**KCTD12, BTB domain-containing protein, Cavia porcellus**

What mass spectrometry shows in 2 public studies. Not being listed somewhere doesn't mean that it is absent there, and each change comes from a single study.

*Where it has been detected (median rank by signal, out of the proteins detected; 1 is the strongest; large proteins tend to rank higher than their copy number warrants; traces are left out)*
sclera  rank 170 of 6100 (1 study)
cochlea  rank 100 of 1300 (1 study)
choroid  rank 860 of 6700 (1 study)
retina  rank 3400 of 6600 (1 study)